Staphylococcus aureus SAOUHSC_02708 (Gamma-hemolysin h-gamma-ii subunit, putative)

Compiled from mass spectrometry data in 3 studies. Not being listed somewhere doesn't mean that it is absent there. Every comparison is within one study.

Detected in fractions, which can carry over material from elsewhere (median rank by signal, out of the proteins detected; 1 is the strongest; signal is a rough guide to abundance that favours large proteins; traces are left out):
- cultured cells, culture medium  #160 of 580 (1 study)

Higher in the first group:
- Staphylococcus aureus NCTC 8325 cultures in stationary growth phase; 3.13 µM I16 vs DMSO, stationary phase: 7.5x (n=3)
- Staphylococcus aureus NCTC 8325 bacteria adhered to 3D-printed Ti-6Al-4V ELI surfaces for 8 h; TiO2 nanotube surface vs plain 3D-printed titanium surface: 5.1x (n=3)